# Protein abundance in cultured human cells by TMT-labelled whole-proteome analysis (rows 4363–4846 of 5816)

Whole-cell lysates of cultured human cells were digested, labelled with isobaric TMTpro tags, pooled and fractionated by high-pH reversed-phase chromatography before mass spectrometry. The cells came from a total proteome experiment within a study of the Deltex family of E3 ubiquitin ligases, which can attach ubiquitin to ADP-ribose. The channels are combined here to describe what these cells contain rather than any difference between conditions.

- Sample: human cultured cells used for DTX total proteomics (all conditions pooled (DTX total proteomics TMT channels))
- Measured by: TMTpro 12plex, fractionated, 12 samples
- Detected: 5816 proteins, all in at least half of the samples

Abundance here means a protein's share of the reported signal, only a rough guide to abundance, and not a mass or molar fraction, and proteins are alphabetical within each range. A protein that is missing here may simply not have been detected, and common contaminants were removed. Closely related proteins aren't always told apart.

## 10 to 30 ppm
gene_name,name
ABCC5,ATP-binding cassette sub-family C member 5
ABHD3,Phospholipase ABHD3
ABR,Active breakpoint cluster region-related protein
ABRAXAS1,BRCA1-A complex subunit Abraxas 1
ACAD11,Acyl-CoA dehydrogenase family member 11
ACADVL,"Very long-chain specific acyl-CoA dehydrogenase, mitochondrial"
ACYP1,Acylphosphatase-1
ADAM17,Disintegrin and metalloproteinase domain-containing protein 17
AEN,Apoptosis-enhancing nuclease
AFG2B,ATPase family gene 2 protein homolog B
AGPAT2,1-acyl-sn-glycerol-3-phosphate acyltransferase beta
AGPAT3,1-acyl-sn-glycerol-3-phosphate acyltransferase gamma
AGPAT5,1-acyl-sn-glycerol-3-phosphate acyltransferase epsilon
AGTPBP1,Cytosolic carboxypeptidase 1
AIF1L,Allograft inflammatory factor 1-like
AKT2,RAC-beta serine/threonine-protein kinase
ALKBH4,Alpha-ketoglutarate-dependent dioxygenase alkB homolog 4
AMBRA1,Activating molecule in BECN1-regulated autophagy protein 1
ANAPC16,Anaphase-promoting complex subunit 16
AP3S2,AP-3 complex subunit sigma-2
APOL2,Apolipoprotein L2
ARHGAP11A,Rho GTPase-activating protein 11A
ARHGEF26,Rho guanine nucleotide exchange factor 26
ARL2BP,ADP-ribosylation factor-like protein 2-binding protein
ARL6IP5,PRA1 family protein 3
ARL8A,ADP-ribosylation factor-like protein 8A
ARMCX5,Armadillo repeat-containing X-linked protein 5
ARNT,Aryl hydrocarbon receptor nuclear translocator
ARPP19,cAMP-regulated phosphoprotein 19
ASB6,Ankyrin repeat and SOCS box protein 6
ASNSD1,Asparagine synthetase domain-containing protein 1
ATE1,Arginyl-tRNA--protein transferase 1
ATP2C1,Calcium-transporting ATPase type 2C member 1
ATP5ME,"ATP synthase F(0) complex subunit e, mitochondrial"
BAG4,BAG family molecular chaperone regulator 4
BCAS3,BCAS3 microtubule associated cell migration factor
BCORL1,BCL-6 corepressor-like protein 1
BPGM,Bisphosphoglycerate mutase
BRCA1,Breast cancer type 1 susceptibility protein
BRIP1,Fanconi anemia group J protein
BSDC1,BSD domain-containing protein 1
C17orf75,Protein Njmu-R1
C19orf47,Uncharacterized protein C19orf47
C7orf25,UPF0415 protein C7orf25
C9orf40,Uncharacterized protein C9orf40
CAMKK1,Calcium/calmodulin-dependent protein kinase kinase 1
CAMKK2,Calcium/calmodulin-dependent protein kinase kinase 2
CAMKMT,Calmodulin-lysine N-methyltransferase
CAMLG,Guided entry of tail-anchored proteins factor CAMLG
CAMSAP1,Calmodulin-regulated spectrin-associated protein 1
CAMSAP2,Calmodulin-regulated spectrin-associated protein 2
CAMSAP3,Calmodulin-regulated spectrin-associated protein 3
CANT1,Soluble calcium-activated nucleotidase 1
CAPN7,Calpain-7
CASP8,Caspase-8
CASP8AP2,CASP8-associated protein 2
CAV1/CAV3,Caveolin-1
CCDC127,Coiled-coil domain-containing protein 127
CCDC8,Coiled-coil domain-containing protein 8
CCDC85B,Coiled-coil domain-containing protein 85B
CCDC88A,Girdin
CCNL1,Cyclin-L1
CD55,Complement decay-accelerating factor
CDCA7,Cell division cycle-associated protein 7
CDKN2AIPNL,CDKN2AIP N-terminal-like protein
CDT1,DNA replication factor Cdt1
CDX2/CDX1/CDX4,Homeobox protein CDX-2
CDYL,Chromodomain Y-like protein
CEBPG,CCAAT/enhancer-binding protein gamma
CEP135,Centrosomal protein of 135 kDa
CEP20,Centrosomal protein 20
CEP290,Centrosomal protein of 290 kDa
CEP41,Centrosomal protein of 41 kDa
CEP44,Centrosomal protein of 44 kDa
CHTF18,Chromosome transmission fidelity protein 18 homolog
CKS2,Cyclin-dependent kinases regulatory subunit 2
CLK2,Dual specificity protein kinase CLK2
CLN5,Bis(monoacylglycero)phosphate synthase CLN5
CMTM4,CKLF-like MARVEL transmembrane domain-containing protein 4
CNOT8,CCR4-NOT transcription complex subunit 8
COG4,Conserved oligomeric Golgi complex subunit 4
COMMD6,COMM domain-containing protein 6
COMTD1,Catechol O-methyltransferase domain-containing protein 1
COPRS,Coordinator of PRMT5 and differentiation stimulator
COQ7,"NADPH-dependent 3-demethoxyubiquinone 3-hydroxylase, mitochondrial"
COQ8B,"Atypical kinase COQ8B, mitochondrial"
COX7B,"Cytochrome c oxidase subunit 7B, mitochondrial"
CPAP,Centrosomal P4.1-associated protein
CRADD,Death domain-containing protein CRADD
CRBN,Protein cereblon
CSNK1G3/CSNK1G2,Casein kinase I isoform gamma-3
CSNK2B,Casein kinase II subunit beta
CST3,Cystatin-C
CSTF2T,Cleavage stimulation factor subunit 2 tau variant
CT45A2/CT45A9/CT45A8/…,Cancer/testis antigen family 45 member A2
CTSB,Cathepsin B
CTU1,Cytoplasmic tRNA 2-thiolation protein 1
DAP,Death-associated protein 1
DBR1,Lariat debranching enzyme
DCAF8,DDB1- and CUL4-associated factor 8
DCP2,m7GpppN-mRNA hydrolase
DDX59,Probable ATP-dependent RNA helicase DDX59
DENND11,DENN domain-containing protein 11
DERL1,Derlin-1
DHDDS,Dehydrodolichyl diphosphate synthase complex subunit DHDDS
DHODH,"Dihydroorotate dehydrogenase (quinone), mitochondrial"
DHRS13,Dehydrogenase/reductase SDR family member 13
DHRS7B,Dehydrogenase/reductase SDR family member 7B
DHX34,Probable ATP-dependent RNA helicase DHX34
DIAPH3,Protein diaphanous homolog 3
DIS3L2,DIS3-like exonuclease 2
DMAC2,Distal membrane-arm assembly complex protein 2
DNAJC16,DnaJ homolog subfamily C member 16
DNAJC17,DnaJ homolog subfamily C member 17
DNAJC25,DnaJ homolog subfamily C member 25
DNMBP,Dynamin-binding protein
DNMT3B,DNA (cytosine-5)-methyltransferase 3B
DNTTIP1,Deoxynucleotidyltransferase terminal-interacting protein 1
DPH1,2-(3-amino-3-carboxypropyl)histidine synthase subunit 1
DPY19L1,Protein C-mannosyl-transferase DPY19L1
DRAP1,Dr1-associated corepressor
DTNBP1,Dysbindin
DUSP11,RNA/RNP complex-1-interacting phosphatase
DUSP9,Dual specificity protein phosphatase 9
DYNC2I2,Cytoplasmic dynein 2 intermediate chain 2
DYNC2LI1,Cytoplasmic dynein 2 light intermediate chain 1
EAF1,ELL-associated factor 1
EBF3,Transcription factor COE3
EEF1AKMT4/EEF1AKMT4-ECE2,EEF1A lysine methyltransferase 4
EID1,EP300-interacting inhibitor of differentiation 1
EIF1AD,Probable RNA-binding protein EIF1AD
EMC9,ER membrane protein complex subunit 9
EML1,Echinoderm microtubule-associated protein-like 1
ENDOD1,Endonuclease domain-containing 1 protein
ERG28,Ergosterol biosynthetic protein 28 homolog
ERI1,3'-5' exoribonuclease 1
ERLEC1,Endoplasmic reticulum lectin 1
EXT2,Exostosin-2
F11R,Junctional adhesion molecule A
F8A1,40-kDa huntingtin-associated protein
FAM107B,Protein FAM107B
FAM120B,Constitutive coactivator of peroxisome proliferator-activated receptor gamma
FAM210A,Protein FAM210A
FAM83D,Protein FAM83D
FARP2,"FERM, ARHGEF and pleckstrin domain-containing protein 2"
FBRSL1,Fibrosin-1-like protein
FBXL18,F-box/LRR-repeat protein 18
FEM1A,Protein fem-1 homolog A
FGFR1OP2,FGFR1 oncogene partner 2
FHL2,Four and a half LIM domains protein 2
FIBP,Acidic fibroblast growth factor intracellular-binding protein
FIS1,Mitochondrial fission 1 protein
FLAD1,FAD synthase
FNBP1,Formin-binding protein 1
FNTB,Protein farnesyltransferase subunit beta
FOXK2,Forkhead box protein K2
FXN,"Frataxin, mitochondrial"
GABPB1,GA-binding protein subunit beta-1
GCC1,GRIP and coiled-coil domain-containing protein 1
GCHFR,GTP cyclohydrolase 1 feedback regulatory protein
GDAP1,Ganglioside-induced differentiation-associated protein 1
GEMIN2,Gem-associated protein 2
GET1,Guided entry of tail-anchored proteins factor 1
GGA3,ADP-ribosylation factor-binding protein GGA3
GID8,Glucose-induced degradation protein 8 homolog
GM2A,Ganglioside GM2 activator
GNB1L,Guanine nucleotide-binding protein subunit beta-like protein 1
GNE,Bifunctional UDP-N-acetylglucosamine 2-epimerase/N-acetylmannosamine kinase
GNG10,Guanine nucleotide-binding protein G(I)/G(S)/G(O) subunit gamma-10
GOLM2,Protein GOLM2
GPAT3,Glycerol-3-phosphate acyltransferase 3
GPC3,Glypican-3
GPSM1,G-protein-signaling modulator 1
GPX8,Probable glutathione peroxidase 8
GRB10,Growth factor receptor-bound protein 10
GTF2H1,General transcription factor IIH subunit 1
GTPBP6,Putative GTP-binding protein 6
GUSB,Beta-glucuronidase
HAGH,"Hydroxyacylglutathione hydrolase, mitochondrial"
HAUS2,HAUS augmin-like complex subunit 2
HDAC6,Protein deacetylase HDAC6
HDHD3,Haloacid dehalogenase-like hydrolase domain-containing protein 3
HERC1,Probable E3 ubiquitin-protein ligase HERC1
HIC2,Hypermethylated in cancer 2 protein
HIF1AN,Hypoxia-inducible factor 1-alpha inhibitor
HOXA10,Homeobox protein Hox-A10
HSCB,Iron-sulfur cluster co-chaperone protein HscB
HSD17B8,(3R)-3-hydroxyacyl-CoA dehydrogenase
IFRD2,Interferon-related developmental regulator 2
IFT140,Intraflagellar transport protein 140 homolog
IFT25,Intraflagellar transport protein 25 homolog
IFT27,Intraflagellar transport protein 27 homolog
ISCU,Iron-sulfur cluster assembly enzyme ISCU
ISYNA1,Inositol-3-phosphate synthase 1
JMJD1C,Probable JmjC domain-containing histone demethylation protein 2C
JMJD4,2-oxoglutarate and iron-dependent oxygenase JMJD4
KAT2A,Histone acetyltransferase KAT2A
KCTD3,BTB/POZ domain-containing protein KCTD3
KCTD5,BTB/POZ domain-containing protein KCTD5
KDM4B,Lysine-specific demethylase 4B
KDM6A,Lysine-specific demethylase 6A
KDM8,Bifunctional peptidase and arginyl-hydroxylase JMJD5
KDSR,3-ketodihydrosphingosine reductase
KIF18B,Kinesin-like protein KIF18B
KIF3B,Kinesin-like protein KIF3B
KIF7,Kinesin-like protein KIF7
KLHL15,Kelch-like protein 15
KLHL9/KLHL13,Kelch-like protein 9
KNL1,Outer kinetochore KNL1 complex subunit KNL1
KYAT1,Kynurenine--oxoglutarate transaminase 1
LAMTOR4,Ragulator complex protein LAMTOR4
LARP1B,La-related protein 1B
LATS1,Serine/threonine-protein kinase LATS1
LCMT2,tRNA wybutosine-synthesizing protein 4
LDB1,LIM domain-binding protein 1
LIMS1,LIM and senescent cell antigen-like-containing domain protein 1
LIN54,Protein lin-54 homolog
LMO4,LIM domain transcription factor LMO4
LNPEP,Leucyl-cystinyl aminopeptidase
LRRC20,Leucine-rich repeat-containing protein 20
LRRC8C,Volume-regulated anion channel subunit LRRC8C
LRRFIP2,Leucine-rich repeat flightless-interacting protein 2
LZTR1,Leucine-zipper-like transcriptional regulator 1
M6PR,Cation-dependent mannose-6-phosphate receptor
MAGI3,"Membrane-associated guanylate kinase, WW and PDZ domain-containing protein 3"
MAN1A2,"Mannosyl-oligosaccharide 1,2-alpha-mannosidase IB"
MAN2A1,Alpha-mannosidase 2
MANBAL,Protein MANBAL
MAP4K5,Mitogen-activated protein kinase kinase kinase kinase 5
MARCHF5,E3 ubiquitin-protein ligase MARCHF5
MAZ,Myc-associated zinc finger protein
MBLAC2,Acyl-coenzyme A thioesterase MBLAC2
MCCC1,"Methylcrotonoyl-CoA carboxylase subunit alpha, mitochondrial"
MCM8,DNA helicase MCM8
MCRS1,Microspherule protein 1
MCUB,"Calcium uniporter regulatory subunit MCUb, mitochondrial"
MECR,"Enoyl-[acyl-carrier-protein] reductase, mitochondrial"
MED25,Mediator of RNA polymerase II transcription subunit 25
MGAT1,"Alpha-1,3-mannosyl-glycoprotein 2-beta-N-acetylglucosaminyltransferase"
MIA2,Melanoma inhibitory activity protein 2
MKKS,Alternative protein MKKS
MKNK1,MAP kinase-interacting serine/threonine-protein kinase 1
MLXIP,MLX-interacting protein
MLYCD,"Malonyl-CoA decarboxylase, mitochondrial"
MOCS2,Molybdopterin synthase catalytic subunit
MOSPD2,Motile sperm domain-containing protein 2
MPV17,Mitochondrial inner membrane protein Mpv17
MPZL1,Myelin protein zero-like protein 1
MRFAP1L2,MORF4 family associated protein 1 like 2
MRM1,"rRNA methyltransferase 1, mitochondrial"
MRPL41,Large ribosomal subunit protein mL41
MRPL47,Large ribosomal subunit protein uL29m
MRPS18A,Large ribosomal subunit protein mL66
MRPS24,Small ribosomal subunit protein uS3m
MT-ND5,NADH-ubiquinone oxidoreductase chain 5
MTERF4,"Transcription termination factor 4, mitochondrial"
MTMR2,"Phosphatidylinositol-3,5-bisphosphate 3-phosphatase MTMR2"
MTO1,"5-taurinomethyluridine-[tRNA] synthase subunit MTO1, mitochondrial"
MXRA7,Matrix-remodeling-associated protein 7
MZT1,Mitotic-spindle organizing protein 1
NAA80,N-alpha-acetyltransferase 80
NAV1,Neuron navigator 1
NBAS,NBAS subunit of NRZ tethering complex
NCEH1,Neutral cholesterol ester hydrolase 1
NCR3LG1,Natural cytotoxicity triggering receptor 3 ligand 1
NDUFAF1,"Complex I intermediate-associated protein 30, mitochondrial"
NECAP1,Adaptin ear-binding coat-associated protein 1
NEDD1,Protein NEDD1
NEDD4L,E3 ubiquitin-protein ligase NEDD4-like
NEK3,Serine/threonine-protein kinase Nek3
NHEJ1,Non-homologous end-joining factor 1
NISCH,Nischarin
NIT1,Deaminated glutathione amidase
NME6,Nucleoside diphosphate kinase 6
NMNAT1,Nicotinamide/nicotinic acid mononucleotide adenylyltransferase 1
NOVA1,RNA-binding protein Nova-1
NT5C3B,7-methylguanosine phosphate-specific 5'-nucleotidase
NUBP2,Cytosolic Fe-S cluster assembly factor NUBP2
NUBPL,Iron-sulfur cluster transfer protein NUBPL
NUDT2,Bis(5'-nucleosyl)-tetraphosphatase [asymmetrical]
NUMB,Protein numb homolog
OGFOD3,2-oxoglutarate and iron-dependent oxygenase domain-containing protein 3
OMA1,"Metalloendopeptidase OMA1, mitochondrial"
ORC6,Origin recognition complex subunit 6
ORMDL1,ORM1-like protein 1
OS9,Protein OS-9
OSBPL3,Oxysterol-binding protein-related protein 3
OSGEPL1,"tRNA N6-adenosine threonylcarbamoyltransferase, mitochondrial"
OTUD3,OTU domain-containing protein 3
PABIR1,PPP2R1A-PPP2R2A-interacting phosphatase regulator 1
PAK1,Serine/threonine-protein kinase PAK 1
PALM2AKAP2,PALM2-AKAP2 fusion protein
PAXIP1,PAX-interacting protein 1
PCDH7,Protocadherin-7
PCGF6,Polycomb group RING finger protein 6
PCYOX1L,Prenylcysteine oxidase 1-like
PDLIM7,PDZ and LIM domain protein 7
PEX13,Peroxisomal membrane protein PEX13
PFKFB2,"6-phosphofructo-2-kinase/fructose-2,6-bisphosphatase 2"
PGGT1B,Geranylgeranyl transferase type-1 subunit beta
PHYH,"Phytanoyl-CoA dioxygenase, peroxisomal"
PI4K2A,Phosphatidylinositol 4-kinase type 2-alpha
PIAS1,E3 SUMO-protein ligase PIAS1
PICK1,PRKCA-binding protein
PIMREG,Protein PIMREG
PIP4K2A,Phosphatidylinositol 5-phosphate 4-kinase type-2 alpha
PIP4K2B,Phosphatidylinositol 5-phosphate 4-kinase type-2 beta
PIP5K1A,Phosphatidylinositol 4-phosphate 5-kinase type-1 alpha
PLCH1,"1-phosphatidylinositol 4,5-bisphosphate phosphodiesterase eta-1"
PLGRKT,Plasminogen receptor (KT)
PLSCR1,Phospholipid scramblase 1
PLXNB2,Plexin-B2
POLR3H,DNA-directed RNA polymerase III subunit RPC8
POMK,Protein O-mannose kinase
PON2,Serum paraoxonase/arylesterase 2
PPFIA3,Liprin-alpha-3
PPP2R5C,Serine/threonine-protein phosphatase 2A 56 kDa regulatory subunit gamma isoform
PRCP,Lysosomal Pro-X carboxypeptidase
PRKAR1B,cAMP-dependent protein kinase type I-beta regulatory subunit
PRNP,Major prion protein
PROSER2,Proline and serine-rich protein 2
PRR3,Proline-rich protein 3
PSMG2,Proteasome assembly chaperone 2
PTGFRN,Prostaglandin F2 receptor negative regulator
PTTG1,Securin
PUS7L,Pseudouridylate synthase PUS7L
PYGO2,Pygopus homolog 2
QSER1,Glutamine and serine-rich protein 1
RAB24,Ras-related protein Rab-24
RAB29,Ras-related protein Rab-7L1
RAB31/RAB22A,Ras-related protein Rab-31
RAB33B,Ras-related protein Rab-33B
RAB3A,Ras-related protein Rab-3A
RABL2B/RABL2A,Rab-like protein 2B
RAC3,Ras-related C3 botulinum toxin substrate 3
RAD51,DNA repair protein RAD51 homolog 1
RAD51AP1,RAD51-associated protein 1
RAMACL/RAMAC,RNA guanine-N7 methyltransferase-activating subunit-like protein
RAP2C,Ras-related protein Rap-2c
RAPGEF6,Rap guanine nucleotide exchange factor 6
RETREG3,Reticulophagy regulator 3
RING1,E3 ubiquitin-protein ligase RING1
RLF,Zinc finger protein Rlf
RNASEH2C,Ribonuclease H2 subunit C
RND3,Rho-related GTP-binding protein RhoE
RNF34,E3 ubiquitin-protein ligase RNF34
RPE/RPEL1,Ribulose-phosphate 3-epimerase
RPL22L1,Ribosomal protein eL22-like
RPP40,Ribonuclease P protein subunit p40
RPUSD2,Pseudouridylate synthase RPUSD2
RSAD1,"Radical S-adenosyl methionine domain-containing protein 1, mitochondrial"
RTF2,Replication termination factor 2
RTL8A/RTL8B,Retrotransposon Gag-like protein 8A
RWDD4,RWD domain-containing protein 4
RXRB,Retinoic acid receptor RXR-beta
RYBP,RING1 and YY1-binding protein
SALL2,Sal-like protein 2
SASS6,Spindle assembly abnormal protein 6 homolog
SCFD2,Sec1 family domain-containing protein 2
SCRN3,Secernin-3
SEC61A2,Protein transport protein Sec61 subunit alpha isoform 2
SELENOS,Selenoprotein S
SERPINB1,Leukocyte elastase inhibitor
SETD7,Histone-lysine N-methyltransferase SETD7
SGTB,Small glutamine-rich tetratricopeptide repeat-containing protein beta
SH3PXD2B,SH3 and PX domain-containing protein 2B
SHC1,SHC-transforming protein 1
SIKE1,Suppressor of IKBKE 1
SIL1,Nucleotide exchange factor SIL1
SIN3B,Paired amphipathic helix protein Sin3b
SIVA1,Apoptosis regulatory protein Siva
SIX1/SIX2,Homeobox protein SIX1
SIX4,Homeobox protein SIX4
SLAIN1,SLAIN motif-containing protein 1
SLBP,Histone RNA hairpin-binding protein
SLC1A4,Neutral amino acid transporter A
SLC25A14,Brain mitochondrial carrier protein 1
SLC30A6,Zinc transporter 6
SLC35A1,CMP-sialic acid transporter
SLC38A7,Sodium-coupled neutral amino acid transporter 7
SLC39A1,Zinc transporter ZIP1
SLC6A6,Sodium- and chloride-dependent taurine transporter
SLC7A11,Cystine/glutamate transporter
SLC7A2,Cationic amino acid transporter 2
SMG1,Serine/threonine-protein kinase SMG1
SMIM12,Small integral membrane protein 12
SMYD3,Histone-lysine N-methyltransferase SMYD3
SNRNP27,U4/U6.U5 small nuclear ribonucleoprotein 27 kDa protein
SPC25,Kinetochore protein Spc25
SRP19,Signal recognition particle 19 kDa protein
SSBP3,Single-stranded DNA-binding protein 3
STAG1,Cohesin subunit SA-1
STAM2,Signal transducing adapter molecule 2
STK11IP,Serine/threonine-protein kinase 11-interacting protein
SURF1,Surfeit locus protein 1
SV2A,Synaptic vesicle glycoprotein 2A
SYNJ1,Synaptojanin-1
SYPL1,Synaptophysin-like protein 1
TACC1,Transforming acidic coiled-coil-containing protein 1
TAF6L,TAF6-like RNA polymerase II p300/CBP-associated factor-associated factor 65 kDa subunit 6L
TAF7,Transcription initiation factor TFIID subunit 7
TANGO6,Transport and Golgi organization protein 6 homolog
TAOK3,Serine/threonine-protein kinase TAO3
TATDN3,Deoxyribonuclease TATDN3
TBC1D17,TBC1 domain family member 17
TBC1D22A,TBC1 domain family member 22A
TBL1X,F-box-like/WD repeat-containing protein TBL1X
TBPL1,TATA box-binding protein-like 1
TBX3,T-box transcription factor TBX3
TCEAL8,Transcription elongation factor A protein-like 8
TEDC1,Tubulin epsilon and delta complex protein 1
TERF1,Telomeric repeat-binding factor 1
TFDP1,Transcription factor Dp-1
TGFBRAP1,Transforming growth factor-beta receptor-associated protein 1
THNSL1,Threonine synthase-like 1
TMED3,Transmembrane emp24 domain-containing protein 3
TMEM131,Transmembrane protein 131
TMEM160,Transmembrane protein 160
TMEM201,Transmembrane protein 201
TMEM41A,Transmembrane protein 41A
TMEM65,Transmembrane protein 65
TMEM87A,Transmembrane protein 87A
TMEM9,Proton-transporting V-type ATPase complex assembly regulator TMEM9
TMT1A,Thiol S-methyltransferase TMT1A
TNIK,TRAF2 and NCK-interacting protein kinase
TPM2,Tropomyosin beta chain
TRAFD1,TRAF-type zinc finger domain-containing protein 1
TRAPPC1,Trafficking protein particle complex subunit 1
TRAPPC12,Trafficking protein particle complex subunit 12
TRIM27,Zinc finger protein RFP
TRIM65,E3 ubiquitin-protein ligase TRIM65
TRIP10,Cdc42-interacting protein 4
TRMU,Mitochondrial tRNA-specific 2-thiouridylase 1
TRPT1,tRNA 2'-phosphotransferase 1
TSC22D2,TSC22 domain family protein 2
TSEN15,tRNA-splicing endonuclease subunit Sen15
TTC17,Tetratricopeptide repeat protein 17
TTI1,TELO2-interacting protein 1 homolog
TTI2,TELO2-interacting protein 2
TUBB3,Tubulin beta-3 chain
TUBB4A,Tubulin beta-4A chain
TUT1,Speckle targeted PIP5K1A-regulated poly(A) polymerase
TYW3,tRNA wybutosine-synthesizing protein 3 homolog
UBAP1,Ubiquitin-associated protein 1
UBE2D1/UBE2D4,Ubiquitin-conjugating enzyme E2 D1
UBL7,Ubiquitin-like protein 7
UHRF2,E3 ubiquitin-protein ligase UHRF2
UNK,RING finger protein unkempt homolog
UQCC4,Ubiquinol-cytochrome c reductase complex assembly factor 4
UQCRH/UQCRHL,"Cytochrome b-c1 complex subunit 6, mitochondrial"
URI1,Unconventional prefoldin RPB5 interactor 1
USP34,Ubiquitin carboxyl-terminal hydrolase 34
UXT,Protein UXT
VAMP2,Vesicle-associated membrane protein 2
VANGL1,Vang-like protein 1
VARS2,"Valine--tRNA ligase, mitochondrial"
VKORC1L1,Vitamin K epoxide reductase complex subunit 1-like protein 1
VPS37B,Vacuolar protein sorting-associated protein 37B
WDCP,WD repeat and coiled-coil-containing protein
WDR35,WD repeat-containing protein 35
WDR62,WD repeat-containing protein 62
WDR89,WD repeat-containing protein 89
WRN,Bifunctional 3'-5' exonuclease/ATP-dependent helicase WRN
WWP2,NEDD4-like E3 ubiquitin-protein ligase WWP2
XPR1,Solute carrier family 53 member 1
YIPF5,Protein YIPF5
YPEL5,Protein yippee-like 5
ZBTB24,Zinc finger and BTB domain-containing protein 24
ZBTB8OS,Protein archease
ZC3H7B,Zinc finger CCCH domain-containing protein 7B
ZC3H8,Zinc finger CCCH domain-containing protein 8
ZEB1,Zinc finger E-box-binding homeobox 1
ZFAND5,AN1-type zinc finger protein 5
ZFAND6,AN1-type zinc finger protein 6
ZFC3H1,Zinc finger C3H1 domain-containing protein
ZFPL1,Zinc finger protein-like 1
ZMYM2,Zinc finger MYM-type protein 2
ZMYND19,Zinc finger MYND domain-containing protein 19
ZNF22,Zinc finger protein 22
ZNF277,Zinc finger protein 277
ZNF281,Zinc finger protein 281
ZNF318,Zinc finger protein 318
ZNF512B,Zinc finger protein 512B
ZNF516,Zinc finger protein 516